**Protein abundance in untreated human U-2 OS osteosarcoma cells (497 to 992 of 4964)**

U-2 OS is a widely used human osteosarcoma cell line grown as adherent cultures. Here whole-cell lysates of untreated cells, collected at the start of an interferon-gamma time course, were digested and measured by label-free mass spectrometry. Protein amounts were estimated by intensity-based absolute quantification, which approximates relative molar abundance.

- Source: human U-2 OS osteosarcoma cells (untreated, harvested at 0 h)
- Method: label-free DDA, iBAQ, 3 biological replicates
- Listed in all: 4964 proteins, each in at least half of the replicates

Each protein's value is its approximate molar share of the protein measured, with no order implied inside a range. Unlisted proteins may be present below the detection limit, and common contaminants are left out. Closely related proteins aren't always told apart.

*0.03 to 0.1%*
Gene,Name
AHSA1,Activator of 90 kDa heat shock protein ATPase homolog 1
AKR1B1,Aldo-keto reductase family 1 member B1
ALDH18A1,Delta-1-pyrroline-5-carboxylate synthase
ATP5F1C,"ATP synthase F(1) complex subunit gamma, mitochondrial"
ATP5PB,"ATP synthase peripheral stalk subunit b, mitochondrial"
CRYAB,Alpha-crystallin B chain
CSNK2B,Casein kinase II subunit beta
CYB5B,Cytochrome b5 type B
CYC1,"Cytochrome c1, heme protein, mitochondrial"
CYCS,Cytochrome c
DDX1,ATP-dependent RNA helicase DDX1
DDX17,Probable ATP-dependent RNA helicase DDX17
DIABLO,Diablo IAP-binding mitochondrial protein
DPY30,Protein dpy-30 homolog
EFTUD2,116 kDa U5 small nuclear ribonucleoprotein component
EIF3D,Eukaryotic translation initiation factor 3 subunit D
EIF3F,Eukaryotic translation initiation factor 3 subunit F
EIF3I,Eukaryotic translation initiation factor 3 subunit I
ERO1A,ERO1-like protein alpha
FASN,Fatty acid synthase
FH,"Fumarate hydratase, mitochondrial"
FKBP1A,Peptidyl-prolyl cis-trans isomerase FKBP1A
HDAC2,Histone deacetylase 2
HMGA2,High mobility group protein HMGI-C
IDH3B,"Isocitrate dehydrogenase [NAD] subunit beta, mitochondrial"
LASP1,LIM and SH3 domain protein 1
LMNB2,Lamin-B2
LSM3,U6 snRNA-associated Sm-like protein LSm3
MANF,Mesencephalic astrocyte-derived neurotrophic factor
MRPL12,Large ribosomal subunit protein bL12m
NOP58,Nucleolar protein 58
PCLAF,PCNA-associated factor
PLIN3,Perilipin-3
PRKDC,DNA-dependent protein kinase catalytic subunit
PSMA6,Proteasome subunit alpha type-6
PSMC3,26S proteasome regulatory subunit 6A
PSMC5,26S proteasome regulatory subunit 8
PSMD11,26S proteasome non-ATPase regulatory subunit 11
PSMD13,26S proteasome non-ATPase regulatory subunit 13
PSMD14,26S proteasome non-ATPase regulatory subunit 14
RBBP7,Histone-binding protein RBBP7
RPL35A,Large ribosomal subunit protein eL33
RUVBL2,RuvB-like 2
SF1,Splicing factor 1
SF3B3,Splicing factor 3B subunit 3
SKP1,S-phase kinase-associated protein 1
SNRNP70,U1 small nuclear ribonucleoprotein 70 kDa
SNRPA,U1 small nuclear ribonucleoprotein A
SSR1,Translocon-associated protein subunit alpha
STMN1,Stathmin
TLN1,Talin-1
TPM2,Tropomyosin beta chain
TRA2B,Transformer-2 protein homolog beta
TUBA1A,Tubulin alpha-1A chain
TXNDC12,Thioredoxin domain-containing protein 12
VDAC3,Non-selective voltage-gated ion channel VDAC3
YWHAG,14-3-3 protein gamma

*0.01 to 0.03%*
Gene name,Description
AARS1,"Alanine--tRNA ligase, cytoplasmic"
ACAA2,"3-ketoacyl-CoA thiolase, mitochondrial"
ACADVL,"Very long-chain specific acyl-CoA dehydrogenase, mitochondrial"
ACAT1,"Acetyl-CoA acetyltransferase, mitochondrial"
ACLY,ATP-citrate synthase
ACO2,"Aconitate hydratase, mitochondrial"
ACOT2,"Acyl-coenzyme A thioesterase 2, mitochondrial"
ACSL3,Fatty acid CoA ligase Acsl3
ACTL6A,Actin-like protein 6A
ACTR1A,Alpha-centractin
ACTR2,Actin-related protein 2
ADH5,Alcohol dehydrogenase class-3
ADSL,Adenylosuccinate lyase
AGPS,"Alkyldihydroxyacetonephosphate synthase, peroxisomal"
AIMP2,Aminoacyl tRNA synthase complex-interacting multifunctional protein 2
AK4,"Adenylate kinase 4, mitochondrial"
AKR1A1,Aldo-keto reductase family 1 member A1
ALCAM,CD166 antigen
ALDH2,"Aldehyde dehydrogenase, mitochondrial"
ALDH6A1,"Methylmalonate-semialdehyde/malonate-semialdehyde dehydrogenase [acylating], mitochondrial"
ANXA6,Annexin A6
AP2B1,AP-2 complex subunit beta
API5,Apoptosis inhibitor 5
APRT,Adenine phosphoribosyltransferase
ARF4,ADP-ribosylation factor 4
ARF6,ADP-ribosylation factor 6
ARL6IP1,ADP-ribosylation factor-like protein 6-interacting protein 1
ARPC1B,Actin-related protein 2/3 complex subunit 1B
ARPC2,Actin-related protein 2/3 complex subunit 2
ARPC3,Actin-related protein 2/3 complex subunit 3
ARPC4,Actin-related protein 2/3 complex subunit 4
ATIC,Bifunctional purine biosynthesis protein ATIC
ATOX1,Copper transport protein ATOX1
ATP1B3,Sodium/potassium-transporting ATPase subunit beta-3
ATP2A2,Sarcoplasmic/endoplasmic reticulum calcium ATPase 2
ATP5ME,"ATP synthase F(0) complex subunit e, mitochondrial"
ATP5MG,"ATP synthase F(0) complex subunit g, mitochondrial"
ATP5PF,"ATP synthase peripheral stalk subunit F6, mitochondrial"
ATP6V0C,V-type proton ATPase 16 kDa proteolipid subunit c
ATP6V1A,V-type proton ATPase catalytic subunit A
ATP6V1B2,"V-type proton ATPase subunit B, brain isoform"
BAG6,Large proline-rich protein BAG6
BCAS2,Pre-mRNA-splicing factor SPF27
BCAT1,"Branched-chain-amino-acid aminotransferase, cytosolic"
BOP1,Ribosome biogenesis protein BOP1
BTF3L4,Transcription factor BTF3 homolog 4
CAPN2,Calpain-2 catalytic subunit
CAPRIN1,Caprin-1
CARHSP1,Calcium-regulated heat-stable protein 1
CAVIN1,Caveolae-associated protein 1
CBR1,Carbonyl reductase [NADPH] 1
CBX1,Chromobox protein homolog 1
CBX5,Chromobox protein homolog 5
CCAR2,Cell cycle and apoptosis regulator protein 2
CCDC47,PAT complex subunit CCDC47
CD44,CD44 antigen
CD81,CD81 antigen
CD9,CD9 antigen
CDC37,Hsp90 co-chaperone Cdc37
CDC5L,Cell division cycle 5-like protein
CDK1,Cyclin-dependent kinase 1
CDV3,Protein CDV3 homolog
CELF1,CUGBP Elav-like family member 1
CHCHD3,MICOS complex subunit MIC19
CHLSN,Protein cholesin
CHORDC1,Cysteine and histidine-rich domain-containing protein 1
CISD1,CDGSH iron-sulfur domain-containing protein 1
CISD2,CDGSH iron-sulfur domain-containing protein 2
CNIH1,Protein cornichon homolog 1
CNN2,Calponin-2
CNPY3,Protein canopy homolog 3
COPA,Coatomer subunit alpha
COPE,Coatomer subunit epsilon
COPS3,COP9 signalosome complex subunit 3
COPS9,COP9 signalosome complex subunit 9
COPZ1,Coatomer subunit zeta-1
COX20,"Cytochrome c oxidase assembly protein COX20, mitochondrial"
COX6B1,Cytochrome c oxidase subunit 6B1
CPOX,"Oxygen-dependent coproporphyrinogen-III oxidase, mitochondrial"
CPSF6,Cleavage and polyadenylation specificity factor subunit 6
CRIP2,Cysteine-rich protein 2
CRYZ,Quinone oxidoreductase
CSRP1,Cysteine and glycine-rich protein 1
CTNNA1,Catenin alpha-1
CTNNB1,Catenin beta-1
CTPS1,CTP synthase 1
CTTN,Src substrate cortactin
CUTA,Protein CutA
CYB5A,Cytochrome b5
CYRIB,CYFIP-related Rac1 interactor B
DAD1,Dolichyl-diphosphooligosaccharide--protein glycosyltransferase subunit DAD1
DBN1,Drebrin
DCTN2,Dynactin subunit 2
DDB1,DNA damage-binding protein 1
DDX18,ATP-dependent RNA helicase DDX18
DDX47,Probable ATP-dependent RNA helicase DDX47
DEK,Protein DEK
DHRS7,Dehydrogenase/reductase SDR family member 7
DHX15,ATP-dependent RNA helicase DHX15
DKC1,H/ACA ribonucleoprotein complex subunit DKC1
DLD,"Dihydrolipoyl dehydrogenase, mitochondrial"
DNAJB11,DnaJ homolog subfamily B member 11
DNAJC8,DnaJ homolog subfamily C member 8
DPYSL2,Dihydropyrimidinase-related protein 2
DTYMK,Thymidylate kinase
DUT,"Deoxyuridine 5'-triphosphate nucleotidohydrolase, mitochondrial"
DYNLT1,Dynein light chain Tctex-type 1
EBNA1BP2,Probable rRNA-processing protein EBP2
ECHS1,"Enoyl-CoA hydratase, mitochondrial"
ECI1,"Enoyl-CoA delta isomerase 1, mitochondrial"
EDF1,Endothelial differentiation-related factor 1
EEF1E1,Eukaryotic translation elongation factor 1 epsilon-1
EFHD2,EF-hand domain-containing protein D2
EIF2S2,Eukaryotic translation initiation factor 2 subunit 2
EIF2S3/EIF2S3B,Eukaryotic translation initiation factor 2 subunit 3
EIF3A,Eukaryotic translation initiation factor 3 subunit A
EIF3C/EIF3CL,Eukaryotic translation initiation factor 3 subunit C
EIF3E,Eukaryotic translation initiation factor 3 subunit E
EIF3H,Eukaryotic translation initiation factor 3 subunit H
EIF3K,Eukaryotic translation initiation factor 3 subunit K
EIF3L,Eukaryotic translation initiation factor 3 subunit L
EIF3M,Eukaryotic translation initiation factor 3 subunit M
EIF4E,Eukaryotic translation initiation factor 4E
EIF4G1,Eukaryotic translation initiation factor 4 gamma 1
EIF4H,Eukaryotic translation initiation factor 4H
EMD,Emerin
EMG1,Ribosomal RNA small subunit methyltransferase NEP1
ENAH,Protein enabled homolog
ENO2,Gamma-enolase
ENY2,Transcription and mRNA export factor ENY2
EPHX1,Epoxide hydrolase 1
EPRS1,Bifunctional glutamate/proline--tRNA ligase
ERLIN2,Erlin-2
ERP44,Endoplasmic reticulum resident protein 44
ESYT1,Extended synaptotagmin-1
ETFA,"Electron transfer flavoprotein subunit alpha, mitochondrial"
ETFB,Electron transfer flavoprotein subunit beta
EWSR1,RNA-binding protein EWS
EZR,Ezrin
FAF2,FAS-associated factor 2
FAHD1,"Oxaloacetate tautomerase FAHD1, mitochondrial"
FAM162A,Protein FAM162A
FDPS,Farnesyl pyrophosphate synthase
FHL2,Four and a half LIM domains protein 2
FKBP10,Peptidyl-prolyl cis-trans isomerase FKBP10
FLNB,Filamin-B
FTSJ3,pre-rRNA 2'-O-ribose RNA methyltransferase FTSJ3
FXR1,RNA-binding protein FXR1
GALE,UDP-glucose 4-epimerase
GARS1,Glycine--tRNA ligase
GCSH,"Glycine cleavage system H protein, mitochondrial"
GFPT1,Glutamine--fructose-6-phosphate aminotransferase [isomerizing] 1
GGH,Gamma-glutamyl hydrolase
GLRX5,"Glutaredoxin-related protein 5, mitochondrial"
GLS,"Glutaminase kidney isoform, mitochondrial"
GLUD1,"Glutamate dehydrogenase 1, mitochondrial"
GMFB,Glia maturation factor beta
GMPS,GMP synthase [glutamine-hydrolyzing]
GNAI3,Guanine nucleotide-binding protein G(i) subunit alpha-3
GNB1,Guanine nucleotide-binding protein G(I)/G(S)/G(T) subunit beta-1
GOT1,"Aspartate aminotransferase, cytoplasmic"
GPC1,Glypican-1
GRHPR,Glyoxylate reductase/hydroxypyruvate reductase
GRN,Progranulin
GRPEL1,"GrpE protein homolog 1, mitochondrial"
GRSF1,G-rich sequence factor 1
GSTK1,Glutathione S-transferase kappa 1
GSTO1,Glutathione S-transferase omega-1
HADH,"Hydroxyacyl-coenzyme A dehydrogenase, mitochondrial"
HAT1,Histone acetyltransferase type B catalytic subunit
HIBADH,"3-hydroxyisobutyrate dehydrogenase, mitochondrial"
HINT2,Adenosine 5'-monophosphoramidase HINT2
HK1,Hexokinase-1
HLA-A,"HLA class I histocompatibility antigen, A alpha chain"
HM13,Signal peptide peptidase
HMGCS1,"Hydroxymethylglutaryl-CoA synthase, cytoplasmic"
HMGN1,Non-histone chromosomal protein HMG-14
HMOX2,Heme oxygenase 2
HNRNPH2,Heterogeneous nuclear ribonucleoprotein H2
HSD17B12,Very-long-chain 3-oxoacyl-CoA reductase
HSD17B4,Peroxisomal multifunctional enzyme type 2
HYOU1,Hypoxia up-regulated protein 1
IARS1,"Isoleucine--tRNA ligase, cytoplasmic"
IDH3A,"Isocitrate dehydrogenase [NAD] subunit alpha, mitochondrial"
IFITM3/IFITM1,Interferon-induced transmembrane protein 3
IGF2BP2,Insulin-like growth factor 2 mRNA-binding protein 2
IMMT,MICOS complex subunit MIC60
IPO5,Importin-5
IPO7,Importin-7
ITGA3,Integrin alpha-3
JPT2,Jupiter microtubule associated homolog 2
KARS1,Lysine--tRNA ligase
KHSRP,Far upstream element-binding protein 2
KIF5B,Kinesin-1 heavy chain
KPNA3,Importin subunit alpha-4
KPNA4,Importin subunit alpha-3
KRT18,"Keratin, type I cytoskeletal 18"
KRT8,"Keratin, type II cytoskeletal 8"
KTN1,Kinectin
LAMTOR3,Ragulator complex protein LAMTOR3
LAP3,Cytosol aminopeptidase
LMAN1,Protein ERGIC-53
LMAN2,Vesicular integral-membrane protein VIP36
LSM2,U6 snRNA-associated Sm-like protein LSm2
LSM5,U6 snRNA-associated Sm-like protein LSm5
LSM8,U6 snRNA-associated Sm-like protein LSm8
LUC7L2,Putative RNA-binding protein Luc7-like 2
MAGEB2,Melanoma-associated antigen B2
MAGED2,Melanoma-associated antigen D2
MAP4,Microtubule-associated protein 4
MAPK1,Mitogen-activated protein kinase 1
MAPRE1,Microtubule-associated protein RP/EB family member 1
MARCKSL1,MARCKS-related protein
MAT2A,S-adenosylmethionine synthase isoform type-2
MCFD2,Multiple coagulation factor deficiency protein 2
MCM2,DNA replication licensing factor MCM2
MCM3,DNA replication licensing factor MCM3
MCM4,DNA replication licensing factor MCM4
MCM5,DNA replication licensing factor MCM5
MCM6,DNA replication licensing factor MCM6
MCTS1,Malignant T-cell-amplified sequence 1
MDH1,"Malate dehydrogenase, cytoplasmic"
MESD,LRP chaperone MESD
MGST3,"Glutathione S-transferase 3, mitochondrial"
MIX23,Protein MIX23
MLEC,Malectin
MRPL41,Large ribosomal subunit protein mL41
MRPS17,Small ribosomal subunit protein uS17m
MRTO4,mRNA turnover protein 4 homolog
MT-CO1,Cytochrome c oxidase subunit 1
MT2A/MT1M/MT1X/…,Metallothionein-2
MTA2,Metastasis-associated protein MTA2
MTAP,S-methyl-5'-thioadenosine phosphorylase
MTHFD2,"Bifunctional methylenetetrahydrofolate dehydrogenase/cyclohydrolase, mitochondrial"
MTX2,Metaxin-2
MVP,Major vault protein
MYDGF,Myeloid-derived growth factor
MYO1C,Unconventional myosin-Ic
NARS1,"Asparagine--tRNA ligase, cytoplasmic"
NAT10,RNA cytidine acetyltransferase
NAXE,NAD(P)H-hydrate epimerase
NDUFA5,NADH dehydrogenase [ubiquinone] 1 alpha subcomplex subunit 5
NDUFA8,NADH dehydrogenase [ubiquinone] 1 alpha subcomplex subunit 8
NDUFA9,"NADH dehydrogenase [ubiquinone] 1 alpha subcomplex subunit 9, mitochondrial"
NDUFAB1,"Acyl carrier protein, mitochondrial"
NES,Nestin
NIFK,MKI67 FHA domain-interacting nucleolar phosphoprotein
NIP7,60S ribosome subunit biogenesis protein NIP7 homolog
NIPSNAP1,Protein NipSnap homolog 1
NNT,"NAD(P) transhydrogenase, mitochondrial"
NOP10,H/ACA ribonucleoprotein complex subunit 3
NPEPPS,Puromycin-sensitive aminopeptidase
NQO1,NAD(P)H dehydrogenase [quinone] 1
NUDT5,ADP-sugar pyrophosphatase
NUMA1,Nuclear mitotic apparatus protein 1
NUP62,Nuclear pore glycoprotein p62
OAT,"Ornithine aminotransferase, mitochondrial"
OCIAD2,OCIA domain-containing protein 2
OLA1,Obg-like ATPase 1
OSTC,Oligosaccharyltransferase complex subunit OSTC
OTUB1,Ubiquitin thioesterase OTUB1
PABPN1/BCL2L2,Polyadenylate-binding protein 2
PAFAH1B3,Platelet-activating factor acetylhydrolase IB subunit alpha1
PCMT1,Protein-L-isoaspartate(D-aspartate) O-methyltransferase
PCNP,PEST proteolytic signal-containing nuclear protein
PCYOX1,Prenylcysteine oxidase 1
PDCD5,Programmed cell death protein 5
PDCD6,Programmed cell death protein 6
PDHA1,"Pyruvate dehydrogenase E1 component subunit alpha, somatic form, mitochondrial"
PDHB,"Pyruvate dehydrogenase E1 component subunit beta, mitochondrial"
PDLIM4,PDZ and LIM domain protein 4
PDXK,Pyridoxal kinase
PES1,Pescadillo homolog
PFDN5,Prefoldin subunit 5
PGAM5,"Serine/threonine-protein phosphatase PGAM5, mitochondrial"
PGD,"6-phosphogluconate dehydrogenase, decarboxylating"
PGRMC2,Membrane-associated progesterone receptor component 2
PHF5A,PHD finger-like domain-containing protein 5A
PLOD1,"Procollagen-lysine,2-oxoglutarate 5-dioxygenase 1"
PLP2,Proteolipid protein 2
PLRG1,Pleiotropic regulator 1
PNP,Purine nucleoside phosphorylase
POLR1C,DNA-directed RNA polymerases I and III subunit RPAC1
POLR2H,"DNA-directed RNA polymerases I, II, and III subunit RPABC3"
PON2,Serum paraoxonase/arylesterase 2
POR,NADPH--cytochrome P450 reductase
PPIF,"Peptidyl-prolyl cis-trans isomerase F, mitochondrial"
PPIL1,Peptidyl-prolyl cis-trans isomerase-like 1
PPM1G,Protein phosphatase 1G
PPP1CB,Serine/threonine-protein phosphatase PP1-beta catalytic subunit
PPP1R7,Protein phosphatase 1 regulatory subunit 7
PPP2CB/PPP2CA,Serine/threonine-protein phosphatase 2A catalytic subunit beta isoform
PPT1,Palmitoyl-protein thioesterase 1
PQBP1,Polyglutamine-binding protein 1
PRPF8,Pre-mRNA-processing-splicing factor 8
PSMA3,Proteasome subunit alpha type-3
PSMB2,Proteasome subunit beta type-2
PSMB3,Proteasome subunit beta type-3
PSMB4,Proteasome subunit beta type-4
PSMB5,Proteasome subunit beta type-5
PSMB6,Proteasome subunit beta type-6
PSMB7,Proteasome subunit beta type-7
PSMC1,26S proteasome regulatory subunit 4
PSMC2,26S proteasome regulatory subunit 7
PSMD1,26S proteasome non-ATPase regulatory subunit 1
PSMD12,26S proteasome non-ATPase regulatory subunit 12
PSMD3,26S proteasome non-ATPase regulatory subunit 3
PSMD4,26S proteasome non-ATPase regulatory subunit 4
PSMD6,26S proteasome non-ATPase regulatory subunit 6
PSMD7,26S proteasome non-ATPase regulatory subunit 7
PSME1,Proteasome activator complex subunit 1
PSME2,Proteasome activator complex subunit 2
PSME3,Proteasome activator complex subunit 3
PTRHD1,Putative peptidyl-tRNA hydrolase PTRHD1
PYCR3,Pyrroline-5-carboxylate reductase 3
QARS1,Glutamine--tRNA ligase
QPRT,Nicotinate-nucleotide pyrophosphorylase [carboxylating]
RAB14,Ras-related protein Rab-14
RAB1B/RAB1C,Ras-related protein Rab-1B
RAB35,Ras-related protein Rab-35
RANGAP1,Ran GTPase-activating protein 1
RAP2B,Ras-related protein Rap-2b
RARS1,"Arginine--tRNA ligase, cytoplasmic"
RBM25,RNA-binding protein 25
RBM39,RNA-binding protein 39
RBM4,RNA-binding protein 4
RCC2,Protein RCC2
RCN2,Reticulocalbin-2
RDH11,Retinol dehydrogenase 11
RECQL,ATP-dependent DNA helicase Q1
REEP5,Receptor expression-enhancing protein 5
RNH1,Ribonuclease inhibitor
RNPS1,RNA-binding protein with serine-rich domain 1
RPA2,Replication protein A 32 kDa subunit
RPA3,Replication protein A 14 kDa subunit
RPL22L1,Ribosomal protein eL22-like
RPL36AL/RPL36A,Ribosomal protein eL42-like
RPS29,Small ribosomal subunit protein uS14
RSL1D1,Ribosomal L1 domain-containing protein 1
RTRAF,"RNA transcription, translation and transport factor protein"
S100A16,Protein S100-A16
S100A6,Protein S100-A6
SAE1,SUMO-activating enzyme subunit 1
SAR1B,Small COPII coat GTPase SAR1B
SCAMP3,Secretory carrier-associated membrane protein 3
SCARB2,Lysosome membrane protein 2
SCP2,Sterol carrier protein 2
SDHA,"Succinate dehydrogenase [ubiquinone] flavoprotein subunit, mitochondrial"
SEC11A,Signal peptidase complex catalytic subunit SEC11A
SEC13,Protein SEC13 homolog
SEC61A1,Protein transport protein Sec61 subunit alpha isoform 1
SEC61B,Protein transport protein Sec61 subunit beta
SEC61G,Protein transport protein Sec61 subunit gamma
SEPTIN11,Septin-11
SF3A1,Splicing factor 3A subunit 1
SF3A2,Splicing factor 3A subunit 2
SF3A3,Splicing factor 3A subunit 3
SF3B1,Splicing factor 3B subunit 1
SF3B2,Splicing factor 3B subunit 2
SF3B6,Splicing factor 3B subunit 6
SFXN3,Sideroflexin-3
SGPL1,Sphingosine-1-phosphate lyase 1
SLC16A1,Monocarboxylate transporter 1
SLC1A5,Neutral amino acid transporter B(0)
SLC25A1,"Tricarboxylate transport protein, mitochondrial"
SLC25A10,Mitochondrial dicarboxylate carrier
SLC25A13,"Electrogenic aspartate/glutamate antiporter SLC25A13, mitochondrial"
SLC33A1,Acetyl-coenzyme A transporter 1
SLC39A14,Metal cation symporter ZIP14
SLC7A5,Large neutral amino acids transporter small subunit 1
SMU1,WD40 repeat-containing protein SMU1
SND1,Staphylococcal nuclease domain-containing protein 1
SNRNP200,U5 small nuclear ribonucleoprotein 200 kDa helicase
SNRNP40,U5 small nuclear ribonucleoprotein 40 kDa protein
SNRPC,U1 small nuclear ribonucleoprotein C
SPCS2,Signal peptidase complex subunit 2
SPR,Sepiapterin reductase
SPTAN1,"Spectrin alpha chain, non-erythrocytic 1"
SPTBN1,"Spectrin beta chain, non-erythrocytic 1"
SRM,Spermidine synthase
SRP9,Signal recognition particle 9 kDa protein
SRPRB,Signal recognition particle receptor subunit beta
SRSF10,Serine/arginine-rich splicing factor 10
SRSF6,Serine/arginine-rich splicing factor 6
SRSF9,Serine/arginine-rich splicing factor 9
SSRP1,FACT complex subunit SSRP1
SUMO1,Small ubiquitin-related modifier 1
SYNCRIP,Heterogeneous nuclear ribonucleoprotein Q
SYNJ2BP,Synaptojanin-2-binding protein
TAF15,TATA-binding protein-associated factor 2N
TALDO1,Transaldolase
TARS1,"Threonine--tRNA ligase 1, cytoplasmic"
TECR,Very-long-chain enoyl-CoA reductase
TFAM,"Transcription factor A, mitochondrial"
TFG,Protein TFG
TGM2,Protein-glutamine gamma-glutamyltransferase 2
THRAP3,Thyroid hormone receptor-associated protein 3
TIMM13,Mitochondrial import inner membrane translocase subunit Tim13
TIMM8A,Mitochondrial import inner membrane translocase subunit Tim8 A
TIMM9,Mitochondrial import inner membrane translocase subunit Tim9
TIMP1,Metalloproteinase inhibitor 1
TMA7,Translation machinery-associated protein 7
TMED10,Transmembrane emp24 domain-containing protein 10
TMED2,Transmembrane emp24 domain-containing protein 2
TMED9,Transmembrane emp24 domain-containing protein 9
TMEM43,Transmembrane protein 43
TMPO,"Lamina-associated polypeptide 2, isoform alpha"
TOMM70,Mitochondrial import receptor subunit TOM70
TOP1,DNA topoisomerase 1
TOP2A,DNA topoisomerase 2-alpha
TRIM25,E3 ubiquitin/ISG15 ligase TRIM25
TRMT112,Multifunctional methyltransferase subunit TRM112-like protein
TSTD1,Thiosulfate:glutathione sulfurtransferase
TUBB3,Tubulin beta-3 chain
TXNL1,Thioredoxin-like protein 1
TYMS,Thymidylate synthase
UBA2,SUMO-activating enzyme subunit 2
UBE2N/UBE2NL,Ubiquitin-conjugating enzyme E2 N
UBQLN1,Ubiquilin-1
UGDH,UDP-glucose 6-dehydrogenase
UGP2,UTP--glucose-1-phosphate uridylyltransferase
UQCR10,Cytochrome b-c1 complex subunit 9
UQCRB,Cytochrome b-c1 complex subunit 7
UQCRFS1/UQCRFS1P1,"Cytochrome b-c1 complex subunit Rieske, mitochondrial"
USP5,Ubiquitin carboxyl-terminal hydrolase 5
UTS2,Urotensin-2
VAMP2,Vesicle-associated membrane protein 2
VAPB,Vesicle-associated membrane protein-associated protein B/C
VARS1,Valine--tRNA ligase
VASP,Vasodilator-stimulated phosphoprotein
VCL,Vinculin
WBP11,WW domain-binding protein 11
WDR1,WD repeat-containing protein 1
WDR12,Ribosome biogenesis protein WDR12
XPO1,Exportin-1
YARS1,"Tyrosine--tRNA ligase, cytoplasmic"
YWHAH,14-3-3 protein eta
ZMPSTE24,CAAX prenyl protease 1 homolog
ZYX,Zyxin